## Intraflagellar transport protein-like protein (C4B63_49g64) in Trypanosoma cruzi

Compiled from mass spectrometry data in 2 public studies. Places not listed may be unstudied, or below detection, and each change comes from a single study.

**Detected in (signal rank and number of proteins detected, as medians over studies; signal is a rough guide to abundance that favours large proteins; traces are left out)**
- cultured cells  no. 700 of 3200 (1 study)
- cultured cells (Trypanosoma cruzi with Rattus norvegicus)  no. 790 of 3100 (1 study)
- trypomastigotes  no. 1300 of 2300 (1 study)